# MPV17 (Mitochondrial inner membrane protein Mpv17), Homo sapiens [P39210]

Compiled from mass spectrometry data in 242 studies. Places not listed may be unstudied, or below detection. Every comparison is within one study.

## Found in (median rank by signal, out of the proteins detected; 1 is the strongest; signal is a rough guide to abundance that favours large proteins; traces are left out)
- thyroid | no. 140 of 1900 (1 study)
- left ventricle myocardium | no. 520 of 2700 (1 study)
- right ventricle myocardium | no. 570 of 2600 (1 study)
- interventricular septum | no. 850 of 5400 (1 study)
- pericytes | no. 980 of 6500 (1 study)
- valve interstitial cells | no. 1200 of 7600 (1 study)
- bile duct | no. 1000 of 4600 (1 study)
- subcutaneous adipose tissue | no. 1000 of 3900 (1 study)
- temporal artery | no. 1100 of 4200 (1 study)
- anterior lens capsule | no. 1300 of 5500 (1 study)
- pericytes (Homo sapiens with Human immunodeficiency virus 1 with Severe acute respiratory syndrome coronavirus 2) | no. 1500 of 6500 (1 study)
- CD4+ CAR-T cells | no. 1400 of 5100 (1 study)
- adrenal medulla | no. 950 of 2400 (1 study)
- intestinal epithelial cell monolayers | no. 1500 of 5500 (1 study)
- myocardium | no. 1500 of 6000 (1 study)
- heart left ventricle | no. 1600 of 6800 (2 studies, 1400 to 1900)
- organotypic epidermis | no. 1700 of 6700 (1 study)
- glioblastoma primary cells | no. 1200 of 3200 (1 study)
- kidney | no. 1500 of 4800 (2 studies, 850 to 2100)
- pericytes (Homo sapiens with Severe acute respiratory syndrome coronavirus 2) | no. 1700 of 6500 (1 study)
- kidney cortex | no. 1700 of 6200 (1 study)
- Merkel cell carcinoma xenograft tumor (Homo sapiens with Mus musculus) | no. 2300 of 11000 (1 study)
- paraganglioma | no. 1400 of 3500 (1 study)
- left ventricle | no. 1700 of 5000 (5 studies, 1000 to 2500)
- hepatocyte-like cells | no. 1400 of 3300 (1 study)
- platelets | no. 1500 of 3500 (2 studies, 1300 to 1600)
- LGG275 astrocytoma cells | no. 1800 of 5300 (1 study)
- jejunal enteroids | no. 2000 of 6700 (1 study)
- jejunal mucosa | no. 2000 of 6400 (1 study)
- mobilized peripheral blood CD34+ cells | no. 2400 of 8300 (1 study)
- DAOY cells | no. 2200 of 7000 (1 study)
- jejunal enterocytes | no. 2100 of 6200 (1 study)
- sperm | no. 1300 of 2300 (3 studies, 960 to 2600)
- peripheral blood AML blasts | no. 2000 of 5500 (1 study)
- lymphoblastoid cells | no. 1400 of 2700 (1 study)
- occipital artery | no. 1800 of 4200 (1 study)
- tumor-associated macrophages | no. 1900 of 4700 (2 studies, 1800 to 2000)
- right atrial appendage | no. 1700 of 3900 (1 study)
- SCaBER cells | no. 2100 of 5400 (1 study)
- adipocytes | no. 1800 of 3700 (2 studies, 1600 to 1900)
- hepatic stellate cells | no. 2400 of 6400 (1 study)
- adipose tissue mast cells | no. 1600 of 3000 (1 study)
- synovial fibroblasts | no. 2300 of 6000 (1 study)
- renal proximal tubular epithelial cells (Homo sapiens with BK polyomavirus) | no. 2400 of 6400 (1 study)
- skin mast cells | no. 1600 of 2900 (1 study)
- renal proximal tubular epithelial cells | no. 2400 of 6400 (1 study)
- peripheral blood leukemia cells | no. 2300 of 5600 (3 studies, 2000 to 3400)
- microglia | no. 2700 of 7200 (1 study)
- SEM cells | no. 2900 of 8100 (1 study)
- heart | no. 2100 of 4300 (2 studies, 2000 to 2200)
- thyroid gland | no. 2000 of 4000 (1 study)
- monocyte-derived macrophages | no. 2400 of 5800 (4 studies, 550 to 3400)
- leukemic stem/progenitor cells | no. 2900 of 7800 (1 study)
- cerebral cortex | no. 2200 of 4700 (2 studies, 2100 to 2400)
- Huh7 cells (Homo sapiens with Severe acute respiratory syndrome coronavirus 2) | no. 2800 of 7600 (1 study)
- enteroids | no. 2600 of 6300 (1 study)
- pelvis bone marrow | no. 2500 of 5500 (1 study)
- skin tumor | no. 2700 of 6500 (1 study)
- granulosa cells | no. 2100 of 4000 (2 studies)
- liver sinusoidal endothelial cells | no. 2800 of 6800 (1 study)
- SaOS-2 cells | no. 2900 of 7000 (1 study)
- mesenchymal stem cells | no. 2400 of 4800 (2 studies, 1400 to 3400)
- articular chondrocytes | no. 3000 of 7200 (1 study)
- HSC-6 cells | no. 2000 of 3200 (1 study)
- umbilical vein endothelial cells | no. 2800 of 6200 (2 studies, 2300 to 3400)
- iPSC-derived microglia | no. 3000 of 6700 (2 studies, 2100 to 3800)
- 293T cells | no. 3200 of 7600 (1 study)
- conventional CD4+ T cells | no. 2000 of 3000 (1 study)
- CD3+ T cells | no. 2100 of 3100 (1 study)
- 293T cells (Homo sapiens with Severe acute respiratory syndrome coronavirus 2) | no. 3200 of 7600 (1 study)
- NCI-H2030 cells | no. 2800 of 5600 (2 studies, 1300 to 4300)
- iPSC-derived astrocytes | no. 3100 of 6800 (3 studies, 2400 to 3200)
- K562 cells | no. 3200 of 7500 (4 studies, 2400 to 5000)
- left atrium | no. 2700 of 5300 (1 study)
- diffuse intrinsic pontine glioma cells | no. 2200 of 3300 (1 study)
- LNCaP cells | no. 3300 of 7600 (2 studies, 2300 to 4200)
- adrenal gland | no. 3200 of 6900 (2 studies, 1300 to 5000)
- skeletal muscle myotubes | no. 2300 of 3600 (1 study)
- skin-derived mast cells | no. 2400 of 4100 (1 study)
- white matter | no. 2800 of 5200 (2 studies, 2400 to 3100)
- SW480 cells | no. 3600 of 8500 (1 study)
- PANC-1 cells | no. 3500 of 7800 (1 study)
- A549 cells | no. 3300 of 7000 (4 studies, 1700 to 6600)
- MIA PaCa-2 cells | no. 3600 of 8600 (1 study)
- liver | no. 3100 of 6300 (2 studies, 1100 to 5100)
- iPSC-derived macrophages | no. 3300 of 7200 (2 studies, 3000 to 3700)
- bone marrow mesenchymal stromal cells | no. 3000 of 5800 (1 study)
- MCF-7 cells | no. 3400 of 7300 (4 studies, 2800 to 4700)
- frontal cortex | no. 2300 of 3300 (1 study)
- dermal fibroblasts | no. 3100 of 6200 (4 studies, 2500 to 3700)
- CD34+ bone marrow cells | no. 2600 of 4100 (1 study)
- CD8+ CAR-T cells | no. 3200 of 6400 (1 study)
- Hs 578T cells | no. 3100 of 5800 (1 study)
- skin fibroblasts | no. 3100 of 5700 (3 studies, 1300 to 3400)
- OV231 cells | no. 3500 of 7200 (1 study)
- AML blasts | no. 3200 of 5800 (2 studies, 2400 to 3900)
- lung | no. 3900 of 8800 (3 studies, 2300 to 4900)
- HMC3 cells | no. 3800 of 8100 (2 studies, 3600 to 3900)
- PEO1 cells | no. 3400 of 6300 (1 study)
- cultured cancer cells | no. 3900 of 8300 (1 study)
- HepG2 cells | no. 3900 of 8500 (3 studies, 3800 to 5100)
- right atrium | no. 3100 of 5200 (2 studies, 2600 to 3500)
- low-grade serous ovarian carcinoma cell lines | no. 3200 of 5500 (1 study)
- hepatocytes | no. 3100 of 5200 (2 studies, 2700 to 3500)
- cortical organoids | no. 3000 of 4800 (1 study)
- HT-1080 cells | no. 3700 of 6900 (2 studies, 3200 to 4100)
- Huh7 cells (Homo sapiens with MERS coronavirus) | no. 3600 of 6900 (1 study)
- mesangial cells | no. 3700 of 6800 (1 study)
- cultured adipocytes | no. 3400 of 6000 (1 study)
- astrocytes | no. 3300 of 5600 (1 study)
- foreskin fibroblasts | no. 3200 of 5100 (2 studies, 1800 to 4700)
- Huh7 cells | no. 3900 of 7500 (4 studies, 2800 to 5900)
- acute myeloid leukemia cells | no. 3000 of 4300 (1 study)
- A549 cells (Homo sapiens with Influenza A virus) | no. 4200 of 8600 (1 study)
- RPMI 8226 cells | no. 3200 of 4900 (1 study)
- OVCAR-3 cells | no. 4300 of 8700 (2 studies, 3100 to 5500)
- U1 cells (Homo sapiens with Human immunodeficiency virus 1) | no. 3700 of 6400 (1 study)
- A673 cells | no. 3700 of 6300 (1 study)
- ovarian tumor | no. 4100 of 7700 (2 studies, 3900 to 4200)
- ML-2 cells | no. 3600 of 5800 (1 study)
- HEK293T cells | no. 4200 of 8100 (5 studies, 3000 to 6400)
- vertebra bone marrow | no. 3500 of 5400 (1 study)
- KMS-34 cells | no. 3200 of 4700 (1 study)
- blood outgrowth endothelial cells | no. 4400 of 8300 (1 study)
- hippocampal graft (Homo sapiens with Mus musculus) | no. 4200 of 7600 (1 study)
- cerebral organoids | no. 3500 of 5400 (1 study)
- SH-SY5Y cells | no. 4400 of 8200 (6 studies, 3700 to 5200)
- kidney endothelial cells | no. 4500 of 8500 (1 study)
- SU.86.86 cells | no. 4300 of 7900 (1 study)
- A375 cells | no. 4400 of 8100 (3 studies, 2800 to 6300)
- U937 cells | no. 3900 of 6400 (1 study)
- iPSC-derived cardiomyocytes | no. 4600 of 8500 (2 studies, 2100 to 7000)
- liver endothelial cells | no. 4600 of 8400 (1 study)
- MelJuSo cells | no. 4100 of 6700 (1 study)
- retinal pigment epithelium | no. 4200 of 7100 (1 study)
- HL-60 cells | no. 3800 of 5700 (1 study)
- pancreatic tumor | no. 4500 of 8200 (2 studies, 4000 to 5100)
- astrocytes (Homo sapiens with Severe acute respiratory syndrome coronavirus 2) | no. 3700 of 5600 (1 study)
- COR-L24 cells | no. 4600 of 8500 (1 study)
- MV4-11 cells | no. 4500 of 8100 (2 studies, 3700 to 5300)
- medulloblastoma | no. 4300 of 7200 (1 study)
- SIG-M5 cells | no. 3800 of 5800 (1 study)
- CD4+ T cells | no. 4400 of 7700 (1 study)
- thoracic aorta | no. 4200 of 6800 (1 study)
- PC-3 cells | no. 4800 of 9000 (1 study)
- fibroblasts | no. 4000 of 6200 (2 studies, 3000 to 5000)
- SK-MEL-28 cells | no. 4300 of 7000 (2 studies, 2100 to 6500)
- HEK293 cells | no. 4300 of 7100 (6 studies, 2800 to 7000)
- T-REx-293 cells | no. 4900 of 8900 (1 study)
- THP-1 cells | no. 4100 of 6200 (1 study)
- gastric cancer cell lines | no. 4600 of 7500 (1 study)
- neurons | no. 4000 of 5800 (1 study)
- cardiac endothelial cells | no. 4900 of 8400 (1 study)
- MEG-01 cells | no. 4600 of 7400 (1 study)
- brain endothelial cells | no. 4900 of 8500 (1 study)
- NCI-H660 cells | no. 5200 of 9500 (1 study)
- DLD-1 cells | no. 4800 of 7800 (2 studies, 4400 to 5100)
- iPSC-derived astrocytes (Homo sapiens with JC polyomavirus) | no. 4700 of 7600 (1 study)
- aortic endothelial cells | no. 5000 of 8600 (1 study)
- kidney tubulointerstitium | no. 4500 of 6800 (1 study)
- lung endothelial cells | no. 5100 of 8500 (1 study)
- HUVEC | no. 5300 of 8900 (2 studies, 5000 to 5500)
- head and neck squamous cell carcinoma tumor | no. 5400 of 9200 (1 study)
- U2OS cells | no. 5000 of 8000 (3 studies, 4600 to 5300)
- KYSE-270 cells | no. 5100 of 8300 (1 study)
- melanoma | no. 4800 of 7300 (1 study)
- MCF10A cells | no. 5300 of 8400 (2 studies, 4600 to 5900)
- colorectal tumor | no. 5200 of 8000 (2 studies, 4000 to 6400)
- MDA-MB-231 cells | no. 5400 of 8500 (2 studies, 5100 to 5600)
- trophectoderm-like cells | no. 5800 of 8600 (1 study)
- endothelial colony forming cells | no. 5700 of 8300 (1 study)
- induced pluripotent stem cells | no. 6100 of 9600 (2 studies, 5800 to 6500)
- SW1463 cells | no. 5900 of 8600 (1 study)
- embryonic stem cells | no. 6100 of 9300 (2 studies, 6000 to 6200)
- embryoid bodies | no. 6200 of 9500 (1 study)
- PSN1 cells | no. 6200 of 8900 (1 study)
- prostate cancer cells | no. 6600 of 9600 (1 study)
- LS180 cells | no. 7600 of 11000 (1 study)

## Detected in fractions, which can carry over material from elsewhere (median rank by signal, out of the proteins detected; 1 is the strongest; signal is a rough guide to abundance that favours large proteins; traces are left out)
- K562 cells, mitochondria | no. 420 of 3100 (1 study)
- MOLM-13 cells, mitochondria | no. 380 of 2100 (1 study)
- SK-N-AS cells, plasma membrane | no. 780 of 4400 (1 study)
- HEK293T cells, mitochondria | no. 690 of 2700 (2 studies, 650 to 730)

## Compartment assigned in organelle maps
- mitochondrion | NCI-H1568 cells, NCI-H1975 cells, NCI-H2009 cells, NCI-H727 cells, MRC-5 cells, liver, HEK293 cells, SGBS adipocytes, A549 cells
- mitochondrial membrane | HCC827 cells, MCF7 cells, NCI-H322 cells

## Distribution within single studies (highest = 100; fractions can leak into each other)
- pleura cancer cell lines 100, central nervous system cancer cell lines 72, skin cancer cell lines 70, pancreas cancer cell lines 53, down to stomach cancer cell lines 23
- MCF7 cells 100, HCC1569 cells 87, HCC70 cells 78, SK-BR-3 cells 74, down to HCC1954 cells 49
- HCC2157 cells 100, SUM185PE cells 100, HCC1937 cells 63, MDA-MB-453 cells 60, down to HCC1599 cells 42
- G-361 cells 100, SK-MEL-3 cells 99, SH-4 cells 90, RPMI-7951 cells 69, down to SK-MEL-1 cells 22
- foreskin fibroblasts 100, embryonic stem cells 14
- Caco-2 cells membranes 100, PNT2 cells membranes 20
- MCF7 cells 100, NCI-H2030 cells 61, LPS141 cells 33, BLM cells 27, down to NCI-H1975 cells 20
- NOMO-1 cells 100, K562 cells 62, MOLM-16 cells 31
- fractions of MDA-MB-231 cells: motile vesicles 100, blebbisomes 95, large extracellular vesicles 18

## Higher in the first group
- 6 Gy irradiation (48 h) vs untreated, in PBRM1 knockout cells, in human 1BR3-hTERT immortalized fibroblasts: 1.9x (n=2)
- rosiglitazone vs solvent control, in adipocytes differentiated in culture from stromal vascular fraction cells of human subcutaneous adipose tissue: 2.7x (n=7)
- YRDC knockdown vs control knockdown, both in high threonine medium, in human GSC456 glioblastoma stem cells: 1.5x (n=4)
- Inflachromene (5 days) vs untreated, in proliferative early-passage human IMR90 lung fibroblasts: 2.1x (n=3)
- serum starvation (0.01% FBS, 1 day) vs complete medium, in proliferative early-passage human IMR90 lung fibroblasts: 1.9x (n=3)
- day 4 vs day 0 of neuronal differentiation, in H9 human embryonic stem cells differentiating into induced neurons by NGN2 induction: 1.4x (n=2)
- day 10 vs day 0 of neuronal differentiation, in H9 human embryonic stem cells differentiating into induced neurons by NGN2 induction: 1.4x (n=2)
- day 14 of neuronal induction vs undifferentiated iPSCs, in human iPSC-derived cells carrying doxycycline-inducible NGN2, cultured feeder-free: 1.7x (n=3)
- day 60 vs day 5 of maturation, wild type, in human iPSC-derived cardiomyocytes: 18x (n=3)
- day 60 vs day 5 of maturation, cTnC D65A mutant, in human iPSC-derived cardiomyocytes: 5.1x (n=3)
- day 17 of differentiation vs day 0, in human induced pluripotent stem cells differentiated into keratinocytes in culture: 2x (n=5)
- day 21 of differentiation vs day 0 iPSCs, in human Ff-I01 iPSCs differentiated into hepatocyte-like cells in 2D culture: 3.3x (n=3)
- differentiation day 1 (24 h) vs proliferating myoblasts (day -1), in immortalized human KM155C25 skeletal muscle satellite cells: 1.3x (n=3)
- differentiation day 2 (48 h) vs proliferating myoblasts (day -1), in immortalized human KM155C25 skeletal muscle satellite cells: 1.4x (n=3)
- differentiation day 3 (72 h) vs proliferating myoblasts (day -1), in immortalized human KM155C25 skeletal muscle satellite cells: 1.6x (n=3)
- differentiation day 4 (96 h) vs proliferating myoblasts (day -1), in immortalized human KM155C25 skeletal muscle satellite cells: 1.8x (n=3)
- long-term estrogen deprivation vs parental regular medium, in human MCF7 breast cancer cells: 2.2x (n=3)
- palbociclib (7 days) vs DMSO, in serum-containing medium, in human MDA-MB-231 breast cancer cells: 1.9x (n=2)
- palbociclib (7 days) vs DMSO, serum-free medium for the last 24 h, in human MDA-MB-231 breast cancer cells: 2x (n=3)
- PRLX-93936 (500 nM, 10 h) vs DMSO, in human PANC-1 pancreatic cancer cells: 1.5x (n=3)
- ZNF217 knockout vs wild type, in human RC-K8 lymphoma cell clones: 1.7x (n=4)
- retinoic acid in 10% FBS for 6 days vs undifferentiated, in human SH-SY5Y neuroblastoma cells: 5.1x (n=3)
- retinoic acid then retinoic acid plus TPA in 10% FBS for 6 days vs undifferentiated, in human SH-SY5Y neuroblastoma cells: 4x (n=3)
- retinoic acid in 3% FBS for 6 days vs undifferentiated, in human SH-SY5Y neuroblastoma cells: 3.1x (n=3)
- retinoic acid then retinoic acid plus TPA in 3% FBS for 6 days vs undifferentiated, in human SH-SY5Y neuroblastoma cells: 4.7x (n=3)
- CDS2 knockout vs control sgRNA, in human SK-MEL-2 melanoma cells: 2.1x (n=4)
- VZV infection (22 h) vs uninfected, in human SK-N-BE2 neuroblastoma cells: 2.8x (n=4)
- day 60 vs day 40, in intact dorsal forebrain-enriched telencephalic organoids grown from human H9 embryonic stem cells: 1.3x (n=3)
- 2-bromopalmitate vs DMSO vehicle, in PMA-differentiated human THP-1 macrophages stimulated with LPS and IFNγ for 3 h: 1.8x (n=3)
- 2% DMSO vs N2B27 medium without DMSO, in human naive pluripotent stem cells differentiated in 2D culture toward trophectoderm: 1.7x
- TBXT-inhibiting DARPin D4 vs control DARPin E3_5, both with IGFBP3 knockout, in human UM-Chor1 chordoma cells expressing Cas9: 1.5x (n=3)

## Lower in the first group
- SARS-CoV-2 infection vs mock, in primary human brain astrocytes cultured from healthy cortical tissue: 1.4x (n=3)
- HIV-1 and SARS-CoV-2 co-infection vs mock, in primary human brain astrocytes cultured from healthy cortical tissue: 1.7x (n=3)
- iPSC 201B7 vs parental dermal fibroblasts, in human induced pluripotent stem cells 201B7 vs human dermal fibroblasts HDF1388 in culture: 3.5x (n=3)
- CL1-5 cell line vs CL1-0 cell line, in membrane proteins from human lung adenocarcinoma cell lines: 10x (n=3)
- large cell neuroendocrine carcinoma vs adenocarcinoma, in early-stage non-small cell lung cancer tumours: 1.3x (n=10)
- JNJ-64619178 plus indisulam (96 h) vs DMSO, in human PSN1 pancreatic cancer cells: 1.6x (n=8)
- 48 h after enzymatic dissociation vs undissociated monolayer, in human induced pluripotent stem cell-derived retinal pigment epithelium monolayers: 1.3x (n=3)
- 10 µM TBBPS vs DMSO (4 days), in in vitro differentiated human SGBS adipocytes: 1.6x (n=4)
- MZ1-resistant vs parental, in human SUM159 breast cancer cells: 2.6x (n=4)
- laminar shear stress vs static, in human umbilical vein endothelial cells (HUVEC) cultured under flow or static conditions: 3x (n=4)
- laminar vs oscillatory shear stress, in human umbilical vein endothelial cells (HUVEC) cultured under flow or static conditions: 2.5x (n=4)

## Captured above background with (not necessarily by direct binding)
- RAB5C-SAMM50 split-TurboID vs SAMM50 C-terminal half alone, steady state, in streptavidin pull-downs of biotinylated proteins from human HEK293 cells expressing split-TurboID constructs: quantified only in RAB5C-SAMM50 split (n=3)
- XO44 probe vs no probe, in XO44 kinase-probe pull-downs from human HEK293T cells: quantified only in probe only (n=2)
- TOMM22-FLAG pull-down vs empty vector pull-down, in anti-FLAG pull-downs from mitochondria of human HEK293T cells: 2.2x (n=4)
- TOMM22-FLAG pull-down vs empty vector pull-down, both after tBu-PhoX crosslinking, in anti-FLAG pull-downs from mitochondria of human HEK293T cells: 3.1x (n=5)
- 1 µM XO44 probe vs no probe (DMSO only), in XO44 probe pull-downs from human MV4-11 cells: quantified only in Probe only (n=2)

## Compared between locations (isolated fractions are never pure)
- primary adipocytes vs stromal vascular fraction, in Homo sapiens: 1.7x higher (n=7)
- embryonic stem cells vs foreskin fibroblasts, in Homo sapiens: 6.5x lower (n=3)
- MoVes vs small EVs, in extracellular vesicles from human MDA-MB-231 breast cancer cells: quantified only in MoVes (n=3)
- fibroblast-like synoviocytes vs mesenchymal stromal cells, in Homo sapiens: 1.7x higher (n=5)